csnk1da (Casein kinase I isoform delta-A) in Danio rerio

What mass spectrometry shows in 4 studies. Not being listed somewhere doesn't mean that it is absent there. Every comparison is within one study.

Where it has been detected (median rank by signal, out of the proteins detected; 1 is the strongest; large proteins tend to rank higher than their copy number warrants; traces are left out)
- PAC2 cells  rank 1200 of 6400 (1 study)
- embryo  rank 2100 of 7700 (1 study)
- larva  rank 2700 of 6000 (1 study)
- ventricle  rank 3400 of 5000 (1 study)
- atrium  rank 3700 of 5300 (1 study)

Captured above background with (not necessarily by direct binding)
- AHA-labeled (4 mM, 48 h) vs unlabeled control [BONCAT (DBCO-agarose click) pull-downs from whole zebrafish larvae]: quantified only in AHA 48 h (n=3)
- AHA-labeled (12 h, day) vs unlabeled control [BONCAT (DBCO-agarose click) pull-downs from whole zebrafish larvae]: quantified only in AHA day (n=3)
- AHA-labeled (12 h, night) vs unlabeled control [BONCAT (DBCO-agarose click) pull-downs from whole zebrafish larvae]: quantified only in AHA night (n=3)